== MGAL_10B075508 – Myosin regulatory light chain 12 in Mytilus galloprovincialis [A0A8B6H870] ==

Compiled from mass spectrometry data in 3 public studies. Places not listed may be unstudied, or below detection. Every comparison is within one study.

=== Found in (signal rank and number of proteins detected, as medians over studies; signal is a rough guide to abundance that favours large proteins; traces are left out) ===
• hemocytes [no. 54 of 1100 (1 study)]
• gill [no. 540 of 3600 (1 study)]
• oocytes [no. 860 of 2700 (1 study)]